== NOA1 (G domain-containing protein), Gallus gallus ==

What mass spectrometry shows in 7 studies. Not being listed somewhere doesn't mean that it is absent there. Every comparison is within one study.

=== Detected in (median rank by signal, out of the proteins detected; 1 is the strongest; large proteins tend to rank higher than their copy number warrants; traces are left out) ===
liver  #2000 of 5300 (1 study)
chondrogenic micromass culture  #2700 of 5900 (1 study)
DT40 cells  #2500 of 5100 (2 studies, 2400 to 2700)
midbrain  #3300 of 5800 (1 study)
brain  #3800 of 6300 (1 study)

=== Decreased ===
day 15 vs day 1 of chondrogenic culture, in chondrogenic micromass cultures from chicken embryonic limb bud chondroprogenitor cells: 2.2-fold (n=3)
day 6 vs day 1 of chondrogenic culture, in chondrogenic micromass cultures from chicken embryonic limb bud chondroprogenitor cells: 1.6-fold (n=3)

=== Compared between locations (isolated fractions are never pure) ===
migrasomes (trypsin) vs cell body, in Gallus gallus embryo cells: 1.9-fold higher (n=2)